## Q6ZTK2 (Putative uncharacterized protein LOC400499), Homo sapiens

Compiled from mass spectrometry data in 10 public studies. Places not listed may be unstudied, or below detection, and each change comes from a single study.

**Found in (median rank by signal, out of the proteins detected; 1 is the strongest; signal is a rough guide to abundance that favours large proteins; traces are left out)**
OMM2.5 cells [rank 440 of 3400 (1 study)]
lentoid bodies [rank 1100 of 8700 (1 study)]
HUVEC-CS cells [rank 1200 of 5900 (1 study)]
striatum [rank 450 of 840 (1 study)]
subplate [rank 490 of 830 (1 study)]
cortical neurons [rank 810 of 2200 (1 study)]
MO3.13 cells [rank 790 of 1600 (1 study)]
visceral adipose tissue [rank 1100 of 2300 (1 study)]
subcutaneous adipose tissue [rank 1300 of 2200 (1 study)]
pluripotent stem cell-derived neurons [rank 2200 of 4100 (1 study)]

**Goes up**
osteogenic induction for 14 days vs growth medium (day 0), mock control cells — human ASC/TERT1 adipose-derived mesenchymal stem cells carrying an empty vector — 2.4× (n=3)
osteogenic induction for 14 days vs growth medium (day 0), control shRNA cells — human ASC/TERT1 adipose-derived mesenchymal stem cells carrying a control shRNA vector — 2× (n=3)

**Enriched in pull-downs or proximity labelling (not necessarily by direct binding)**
StcE E447D pull-down vs unenriched lysate — StcE E447D mucin pull-downs from human OVCAR-3 ovarian cancer cell lysate vs human OVCAR-3 ovarian cancer cell lysate — 29× (n=3)